Proteome after 24 h quizartinib in mouse Ba/F3 cells with FLT3-ITD in the kinase domain

Ba/F3 cells expressing FLT3 with an internal tandem duplication in the tyrosine kinase domain were treated with 20 nM quizartinib for 24 hours and compared with untreated cells. Quizartinib blocks the FLT3 kinase. Cells with this insertion site survive the drug better than cells with a juxtamembrane insertion.

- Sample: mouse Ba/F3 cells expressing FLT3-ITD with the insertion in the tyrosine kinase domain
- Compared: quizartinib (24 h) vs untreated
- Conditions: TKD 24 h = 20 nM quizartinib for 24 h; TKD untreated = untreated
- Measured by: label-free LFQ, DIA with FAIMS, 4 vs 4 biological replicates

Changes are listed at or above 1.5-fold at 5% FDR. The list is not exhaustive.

Of 4447 proteins compared, 113 were higher and 182 lower in “TKD 24 h” than in “TKD untreated”.

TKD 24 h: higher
Programmed cell death protein 4 (Pdcd4): 4x; Nesprin-1 (Syne1): 2.8x; Integrin beta-7 (Itgb7): 2.8x; Perilipin-2 (Plin2): 2.6x; (Lyso)-N-acylphosphatidylethanolamine lipase (Abhd4): 2.5x; Phosphatidylinositol 3,4,5-trisphosphate 5-phosphatase 1 (Inpp5d): 2.5x; Protein phosphatase 1H (Ppm1h): 2.3x; Cyclin-dependent kinase inhibitor 1B (Cdkn1b): 2.3x.
Neutrophilic granule protein (Ngp): 2.3x; Acyl-CoA dehydrogenase family member 10 (Acad10): 2.2x; Beta-hexosaminidase subunit beta (Hexb): 2.2x; Glucosamine-6-phosphate deaminase 1 (Gnpda1): 2.2x; CCAAT/enhancer-binding protein epsilon (Cebpe): 2.2x; IgE-binding protein (Iap): 2.2x; 5'-3' exonuclease PLD3 (Pld3): 2.2x; Docking protein 3 (Dok3): 2.1x.
Serine dehydratase-like (Sdsl): 2.1x; Methylmalonyl-CoA epimerase, mitochondrial (Mcee): 2.1x; Zinc finger and BTB domain containing 16 (Zbtb16): 2.1x; Integrin alpha-4 (Itga4): 2.1x; Cholesterol side-chain cleavage enzyme, mitochondrial (Cyp11a1): 2x; Methylmalonate-semialdehyde/malonate-semialdehyde dehydrogenase [acylating], mitochondrial (Aldh6a1): 2x; Ras and Rab interactor 3 (Rin3): 2x; NAD kinase 2, mitochondrial (Nadk2): 2x.
Lysosomal phospholipase A and acyltransferase (Pla2g15): 2x; Cystatin-C (Cst3): 2x; Corrinoid adenosyltransferase MMAB (Mmab): 2x; Carnitine O-palmitoyltransferase 1, liver isoform (Cpt1a): 2x; Serine/threonine-protein kinase VRK3 (Vrk3): 2x; Glutathione peroxidase 1 (Gpx1): 1.9x; Lambda-crystallin homolog (Cryl1): 1.9x; Thromboxane-A synthase (Tbxas1): 1.9x.
GTP-binding protein 8 (Gtpbp8): 1.9x; Receptor-type tyrosine-protein phosphatase eta (Ptprj): 1.9x; Interleukin-3 receptor class 2 subunit beta (Csf2rb2): 1.9x; Choline/ethanolamine kinase (Chkb): 1.9x; Mucin-13 (Muc13): 1.9x; cGMP-inhibited 3',5'-cyclic phosphodiesterase 3B (Pde3b): 1.9x; N-acetyl-D-glucosamine kinase (Nagk): 1.8x; Dehydrogenase/reductase SDR family member 1 (Dhrs1): 1.8x.
NADH dehydrogenase [ubiquinone] iron-sulfur protein 2, mitochondrial (Ndufs2): 1.8x; Runt-related transcription factor 1 (Runx1): 1.8x; Nicastrin (Ncstn): 1.8x; 55 kDa erythrocyte membrane protein (Mpp1): 1.8x; Deoxyguanosine kinase, mitochondrial (Dguok): 1.8x; Deoxyribonuclease-2-alpha (Dnase2): 1.8x; Phospholipid-transporting ATPase 11C (Atp11c): 1.8x; 6-pyruvoyl tetrahydrobiopterin synthase (Pts): 1.8x.
Ras GTPase-activating-like protein IQGAP2 (Iqgap2): 1.8x; Death-associated protein 1 (Dap): 1.8x; BCAS3 microtubule associated cell migration factor (Bcas3): 1.8x; von Willebrand factor A domain-containing protein 5A (Vwa5a): 1.8x; Genetic suppressor element 1 (Gse1): 1.8x; Neutral cholesterol ester hydrolase 1 (Nceh1): 1.8x; Acyl-coenzyme A thioesterase 11 (Acot11): 1.7x; Ran-binding protein 17 (Ranbp17): 1.7x.
Pyridine nucleotide-disulfide oxidoreductase domain-containing protein 2 (Pyroxd2): 1.7x; Beta-hexosaminidase subunit alpha (Hexa): 1.7x; Acid ceramidase (Asah1): 1.7x; High mobility group protein B3 (Hmgb3): 1.7x; Protein S100-A13 (S100a13): 1.7x; Tryptophan--tRNA ligase, mitochondrial (Wars2): 1.7x; Bis(5'-adenosyl)-triphosphatase enpp4 (Enpp4): 1.7x; Perilipin-3 (Plin3): 1.7x.
Isocitrate dehydrogenase [NADP] cytoplasmic (Idh1): 1.7x; Alpha-adducin (Add1): 1.7x; Retinol dehydrogenase 12 (Rdh12): 1.7x; Scinderin (Scin): 1.7x; Methylcrotonoyl-CoA carboxylase subunit alpha, mitochondrial (Mccc1): 1.7x; Acetyl-coenzyme A synthetase, cytoplasmic (Acss2): 1.7x; Gamma-adducin (Add3): 1.7x; 2,4-dienoyl-CoA reductase [(3E)-enoyl-CoA-producing], mitochondrial (Decr1): 1.7x.
PDZ domain-containing protein 11 (Pdzd11): 1.7x; Rho guanine nucleotide exchange factor 40 (Arhgef40): 1.7x; 2-oxoisovalerate dehydrogenase subunit alpha, mitochondrial (Bckdha): 1.6x; Proteasome subunit beta type-10 (Psmb10): 1.6x; Mitochondrial peptide methionine sulfoxide reductase (Msra): 1.6x; Histone H2A.V (H2az2/H2az1): 1.6x; Medium-chain specific acyl-CoA dehydrogenase, mitochondrial (Acadm): 1.6x; D-glutamate cyclase, mitochondrial (Dglucy): 1.6x.
E3 ubiquitin-protein ligase UHRF2 (Uhrf2): 1.6x; Chromodomain-helicase-DNA-binding protein 2 (Chd2): 1.6x; Enoyl-CoA hydratase, mitochondrial (Echs1): 1.6x; 3-mercaptopyruvate sulfurtransferase (Mpst): 1.6x; Peptidyl-prolyl cis-trans isomerase H (Ppih): 1.6x; Haloacid dehalogenase-like hydrolase domain-containing 5 (Hdhd5): 1.6x; 2-hydroxyacyl-CoA lyase 1 (Hacl1): 1.6x; Protein phosphatase Slingshot homolog 2 (Ssh2): 1.6x.
Apoptosis regulator BAX (Bax): 1.6x; Aprataxin and PNK-like factor (Aplf): 1.6x; HCLS1-binding protein 3 (Hs1bp3): 1.6x; Chromobox protein homolog 8 (Cbx8): 1.6x; Heat shock 70 kDa protein 4L (Hspa4l): 1.6x; 26S proteasome non-ATPase regulatory subunit 10 (Psmd10): 1.6x; Epididymis-specific alpha-mannosidase (Man2b2): 1.6x; DNA repair protein complementing XP-C cells homolog (Xpc): 1.6x.
Ribosomal protein S6 kinase alpha-5 (Rps6ka5): 1.6x; GTP:AMP phosphotransferase AK3, mitochondrial (Ak3): 1.6x; ATP-dependent (S)-NAD(P)H-hydrate dehydratase (Naxd): 1.6x; Serine/threonine-protein phosphatase 6 regulatory ankyrin repeat subunit B (Ankrd44): 1.5x; Enoyl-CoA delta isomerase 1, mitochondrial (Eci1): 1.5x; Maestro heat-like repeat-containing protein family member 1 (Mroh1): 1.5x; Sentrin-specific protease 7 (Senp7): 1.5x; Short-chain specific acyl-CoA dehydrogenase, mitochondrial (Acads): 1.5x.
Thiamine pyrophosphokinase 1 (Tpk1): 1.5x; ATP-binding cassette sub-family B member 10, mitochondrial (Abcb10): 1.5x; PAN2-PAN3 deadenylation complex catalytic subunit Pan2 (Pan2): 1.5x; Annexin A4 (Anxa4): 1.5x; Arf-GAP with SH3 domain, ANK repeat and PH domain-containing protein 1 (Asap1): 1.5x; Lysosomal alpha-glucosidase (Gaa): 1.5x; Lipoamide acyltransferase component of branched-chain alpha-keto acid dehydrogenase complex, mitochondrial (Dbt): 1.5x; SRSF protein kinase 2 (Srpk2): 1.5x.
Cathepsin D (Ctsd): 1.5x.

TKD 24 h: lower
Osteopontin (Spp1): 16x; 5-aminolevulinate synthase, non-specific, mitochondrial (Alas1): 9.8x; Ribonucleoside-diphosphate reductase subunit M2 (Rrm2): 9.2x; Stearoyl-CoA desaturase 2 (Scd2): 8.8x; Importin subunit alpha-1 (Kpna2): 8.2x; Insulin-like growth factor-binding protein 4 (Igfbp4): 8.1x; Acyl-CoA 6-desaturase (Fads2): 5x; Hydroxymethylglutaryl-CoA synthase, cytoplasmic (Hmgcs1): 4.8x; Kinesin-like protein KIF20B (Kif20b): 4.7x; E3 ubiquitin-protein ligase UHRF1 (Uhrf1): 4.6x; Ribosomal RNA processing protein 1 homolog A (Rrp1): 4.1x; DnaJ homolog subfamily C member 15 (Dnajc15): 4x; 45 kDa calcium-binding protein (Sdf4): 3.6x; Anillin (Anln): 3.5x; Protein LTV1 homolog (Ltv1): 3.5x; Probable ATP-dependent RNA helicase DDX56 (Ddx56): 3.2x.
Very long chain fatty acid elongase 5 (Elovl5): 3.2x; DNA replication ATP-dependent helicase/nuclease DNA2 (Dna2): 2.9x; Targeting protein for Xklp2 (Tpx2): 2.9x; Serine/threonine-protein kinase PLK1 (Plk1): 2.9x; Deoxyuridine 5'-triphosphate nucleotidohydrolase (Dut): 2.8x; Protein diaphanous homolog 3 (Diaph3): 2.8x; Serine/threonine-protein phosphatase 6 regulatory ankyrin repeat subunit C (Ankrd52): 2.8x; DNA topoisomerase 2-alpha (Top2a): 2.8x; Cyclin-dependent kinase 4 (Cdk4): 2.7x; Kinesin-like protein KIF22 (Kif22): 2.7x; Probable RNA-binding protein EIF1AD (Eif1ad): 2.6x; Ribosomal protein eL22-like 1 (Rpl22l1): 2.6x; Citron Rho-interacting kinase (Cit): 2.6x; Separin (Espl1): 2.6x; DNA polymerase epsilon catalytic subunit A (Pole): 2.5x; Histone-lysine N-methyltransferase EZH2 (Ezh2): 2.5x.
mRNA decay activator protein ZFP36L2 (Zfp36l2): 2.5x; EMILIN-2 (Emilin2): 2.5x; Sodium bicarbonate cotransporter 3 (Slc4a7): 2.5x; Fatty acyl-CoA reductase 1 (Far1): 2.5x; Ubiquitin-conjugating enzyme E2 C (Ube2c): 2.5x; Folylpolyglutamate synthase, mitochondrial (Fpgs): 2.4x; Fatty acyl-CoA reductase 2 (Far2): 2.4x; Deoxyhypusine hydroxylase (Dohh): 2.4x; Lysine-specific demethylase 5B (Kdm5b): 2.4x; Serine/threonine-protein kinase Chk1 (Chek1): 2.3x; Serine/threonine-protein kinase 17B (Stk17b): 2.3x; Aurora kinase B (Aurkb): 2.3x; Lymphocyte-specific helicase (Hells): 2.3x; Pericentriolar material 1 protein (Pcm1): 2.3x; Kinesin-like protein KIF11 (Kif11): 2.2x; Cyclin-A2 (Ccna2): 2.2x.
Myosin light chain kinase, smooth muscle (Mylk): 2.2x; Mitotic checkpoint serine/threonine-protein kinase BUB1 beta (Bub1b): 2.2x; Autophagy-related protein 2 homolog B (Atg2b): 2.2x; Retinoblastoma-like protein 1 (Rbl1): 2.2x; Protein ECT2 (Ect2): 2.2x; Dol-P-Man:Man(5)GlcNAc(2)-PP-Dol alpha-1,3-mannosyltransferase (Alg3): 2.2x; ATP-dependent RNA helicase DDX24 (Ddx24): 2.2x; Y-box-binding protein 3 (Ybx3): 2.1x; Small EDRK-rich factor 2 (Serf2): 2.1x; Transcriptional repressor NF-X1 (Nfx1): 2.1x; Lanosterol 14-alpha demethylase (Cyp51a1): 2.1x; EH domain-containing protein 2 (Ehd2): 2.1x; F-box only protein 38 (Fbxo38): 2.1x; Thioredoxin domain-containing protein 9 (Txndc9): 2.1x; Cold shock domain-containing protein E1 (Csde1): 2.1x; E3 ubiquitin-protein ligase RNF10 (Rnf10): 2.1x.
Acyl-CoA-binding domain-containing protein 6 (Acbd6): 2.1x; Dual specificity protein kinase TTK (Ttk): 2.1x; E3 ubiquitin-protein ligase RNF181 (Rnf181): 2.1x; G2/mitotic-specific cyclin-B2 (Ccnb2): 2.1x; Inner centromere protein (Incenp): 2x; Proteasome maturation protein (Pomp): 2x; Eukaryotic translation initiation factor 3 subunit G (Eif3g): 2x; Acetyl-CoA carboxylase 1 (Acaca): 1.9x; Homeobox protein Rhox5 (Rhox5): 1.9x; ATP-dependent RNA helicase DHX33 (Dhx33): 1.9x; La-related protein 4 (Larp4): 1.9x; F-box only protein 21 (Fbxo21): 1.9x; Ribonucleoside-diphosphate reductase large subunit (Rrm1): 1.9x; Methionine aminopeptidase 2 (Metap2): 1.9x; TGF-beta-activated kinase 1 and MAP3K7-binding protein 2 (Tab2): 1.9x; KICSTOR complex protein ITFG2 (Itfg2): 1.9x.
Lysine-rich nucleolar protein 1 (Knop1): 1.9x; DnaJ homolog subfamily A member 1 (Dnaja1): 1.9x; Probable ATP-dependent RNA helicase DDX49 (Ddx49): 1.9x; Protein zwilch homolog (Zwilch): 1.8x; ATPase family AAA domain-containing protein 5 (Atad5): 1.8x; Interferon regulatory factor 2-binding protein 2 (Irf2bp2): 1.8x; Protein enabled homolog (Enah): 1.8x; Lipoyl synthase, mitochondrial (Lias): 1.8x; Eukaryotic translation initiation factor 4 gamma 1 (Eif4g1): 1.8x; Kinesin-like protein KIF15 (Kif15): 1.8x; Transcription factor BTF3 (Btf3): 1.8x; Mortality factor 4-like protein 1 (Morf4l1): 1.8x; Ras GTPase-activating protein-binding protein 2 (G3bp2): 1.8x; Lymphokine-activated killer T-cell-originated protein kinase (Pbk): 1.8x; G-rich sequence factor 1 (Grsf1): 1.8x; Solute carrier family 2, facilitated glucose transporter member 3 (Slc2a3): 1.8x.
Methylsterol monooxygenase 1 (Msmo1): 1.8x; Caprin-1 (Caprin1): 1.8x; Coiled-coil domain-containing protein 137 (Ccdc137): 1.8x; Suppressor APC domain-containing protein 2 (Sapcd2): 1.8x; Disks large-associated protein 5 (Dlgap5): 1.7x; Ran GTPase-activating protein 1 (Rangap1): 1.7x; Translation initiation factor eIF2 assembly protein (Cdc123): 1.7x; Nuclear receptor corepressor 2 (Ncor2): 1.7x; Probable ATP-dependent RNA helicase DDX5 (Ddx5): 1.7x; Kinesin-like protein KIF20A (Kif20a): 1.7x; HCLS1-associated protein X-1 (Hax1): 1.7x; Ankyrin repeat domain-containing protein 17 (Ankrd17): 1.7x; Baculoviral IAP repeat-containing protein 5 (Birc5): 1.7x; Synaptosomal-associated protein 47 (Snap47): 1.7x; Protein CBFA2T3 (Cbfa2t3): 1.7x; Clustered mitochondria protein homolog (Cluh): 1.7x.
Ribosome biogenesis protein BRX1 homolog (Brix1): 1.7x; Golgi membrane protein 1 (Golm1): 1.7x; Cytoskeleton-associated protein 5 (Ckap5): 1.7x; Speckle targeted PIP5K1A-regulated poly(A) polymerase (Tut1): 1.7x; Liprin-beta-1 (Ppfibp1): 1.7x; Glutamine--fructose-6-phosphate aminotransferase [isomerizing] 1 (Gfpt1): 1.7x; Ubiquitin-associated protein 2 (Ubap2): 1.7x; ATPase family AAA domain-containing protein 2 (Atad2): 1.7x; Small ribosomal subunit protein eS7 (Rps7): 1.6x; Histone-lysine N-methyltransferase NSD2 (Nsd2): 1.6x; Putative E3 ubiquitin-protein ligase UBR7 (Ubr7): 1.6x; Ribosome biogenesis protein NOP53 (Nop53): 1.6x; Alpha-taxilin (Txlna): 1.6x; Neurochondrin (Ncdn): 1.6x; Alpha-mannosidase 2x (Man2a2): 1.6x; Four and a half LIM domains protein 3 (Fhl3): 1.6x.
E3 ubiquitin-protein ligase listerin (Ltn1): 1.6x; ATP-binding cassette sub-family F member 2 (Abcf2): 1.6x; Protein arginine N-methyltransferase 7 (Prmt7): 1.6x; Translationally-controlled tumor protein (Tpt1): 1.6x; DNA topoisomerase 2-binding protein 1 (Topbp1): 1.6x; Protein regulator of cytokinesis 1 (Prc1): 1.6x; REST corepressor 2 (Rcor2): 1.6x; Protein EURL homolog (Eurl): 1.6x; Deoxycytidine kinase (Dck): 1.6x; Kelch domain-containing protein 4 (Klhdc4): 1.6x; Vigilin (Hdlbp): 1.6x; Transcription termination factor 2 (Ttf2): 1.6x; Pescadillo homolog (Pes1): 1.6x; Prolyl 4-hydroxylase subunit alpha-1 (P4ha1): 1.6x; CAP-Gly domain-containing linker protein 1 (Clip1): 1.6x; Glycogen synthase kinase-3 beta (Gsk3b): 1.6x.
Protein unc-45 homolog A (Unc45a): 1.6x; RNA-binding protein 28 (Rbm28): 1.6x; DCN1-like protein 5 (Dcun1d5): 1.6x; Heat shock protein HSP 90-beta (Hsp90ab1): 1.6x; Trimethylguanosine synthase (Tgs1): 1.6x; Translocation protein SEC63 homolog (Sec63): 1.6x; Borealin (Cdca8): 1.6x; Protein SDA1 homolog (Sdad1): 1.6x; Pumilio homolog 3 (Pum3): 1.6x; Ribosomal L1 domain-containing protein 1 (Rsl1d1): 1.6x; Bifunctional UDP-N-acetylglucosamine 2-epimerase/N-acetylmannosamine kinase (Gne): 1.6x; Mitochondrial disaggregase (Clpb): 1.6x; Cytochrome c, somatic (Cycs): 1.6x; Polycomb protein Suz12 (Suz12): 1.6x; Eukaryotic translation initiation factor 3 subunit H (Eif3h): 1.6x; ATP-dependent RNA helicase DDX3X (Ddx3x/D1Pas1): 1.6x.
Formin-binding protein 1 (Fnbp1): 1.6x; Guanine nucleotide-binding protein-like 3 (Gnl3): 1.6x; Proteasome activator complex subunit 3 (Psme3): 1.6x; Heme oxygenase 1 (Hmox1): 1.5x; DNA-directed RNA polymerase I subunit RPA1 (Polr1a): 1.5x; ATP-citrate synthase (Acly): 1.5x; Large subunit GTPase 1 homolog (Lsg1): 1.5x; Tubulin beta-6 chain (Tubb6): 1.5x; ADP-ribosylation factor-binding protein GGA2 (Gga2): 1.5x; GTP-binding protein 4 (Gtpbp4): 1.5x; Signal recognition particle receptor subunit alpha (Srpra): 1.5x; DNA (cytosine-5)-methyltransferase 1 (Dnmt1): 1.5x; S-adenosylmethionine synthase isoform type-2 (Mat2a): 1.5x; UDP-N-acetylglucosamine--peptide N-acetylglucosaminyltransferase 110 kDa subunit (Ogt): 1.5x; Histone-arginine methyltransferase CARM1 (Carm1): 1.5x; Inositol-3-phosphate synthase 1 (Isyna1): 1.5x.
Eukaryotic initiation factor 4A-I (Eif4a1): 1.5x; ATP-dependent RNA helicase DDX54 (Ddx54): 1.5x; MKI67 FHA domain-interacting nucleolar phosphoprotein (Nifk): 1.5x; Nucleosome assembly protein 1-like 1 (Nap1l1): 1.5x; RNA-binding protein NOB1 (Nob1): 1.5x; Probable rRNA-processing protein EBP2 (Ebna1bp2): 1.5x.

Osteopontin (Spp1) falls 16-fold. Ribonucleotide reductase M2, Top2a, Plk1 and other proliferation proteins also drop, as do the lipid enzymes Scd2, Fads2 and Elovl5. Rising proteins include p27 (Cdkn1b), Pdcd4 and the myeloid factors Cebpe and neutrophilic granule protein.